## Effect of SETDB1 knockdown on the basal secretome of human Duchenne muscular dystrophy myotubes

Immortalized myotubes from a Duchenne muscular dystrophy patient were transfected with an siRNA against SETDB1 or with a control siRNA, without any TGF-beta treatment. SETDB1 is a histone H3 lysine 9 methyltransferase that represses transcription and has been linked to TGF-beta-driven fibrotic responses in muscle cells. The proteins each culture released into 72-hour conditioned serum-free medium were compared.

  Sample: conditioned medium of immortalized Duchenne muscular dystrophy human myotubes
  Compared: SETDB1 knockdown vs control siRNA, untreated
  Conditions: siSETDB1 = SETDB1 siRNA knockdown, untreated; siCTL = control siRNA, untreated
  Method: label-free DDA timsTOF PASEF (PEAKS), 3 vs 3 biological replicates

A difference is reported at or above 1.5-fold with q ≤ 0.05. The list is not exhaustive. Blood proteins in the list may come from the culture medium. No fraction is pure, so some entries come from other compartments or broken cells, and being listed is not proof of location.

Of 2452 proteins tested, 2 were higher and 3 lower in “siSETDB1” than in “siCTL”.

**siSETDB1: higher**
SHD (SH2 domain-containing adapter protein D): 12×, 3/3 agree, q=0.006; AP1M1 (AP-1 complex subunit mu-1): 4.3×, 3/3 agree, q=0.003.

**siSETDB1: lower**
ADAM10 (Disintegrin and metalloproteinase domain-containing protein 10): 3.4×, 3/3 agree, q=0.01; CTSH (Pro-cathepsin H): 2.8×, 3/3 agree, q=0.04.

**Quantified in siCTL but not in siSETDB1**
MT2A (Metallothionein-2): 3/3 replicates.

Without TGF-beta stimulation, SETDB1 knockdown alters very few secreted proteins. The changes include lower levels of the metalloprotease ADAM10 and cathepsin H. Metallothionein-2 was not detected in the knockdown medium. The replicates are repeat cultures of one patient's cell line, not different individuals.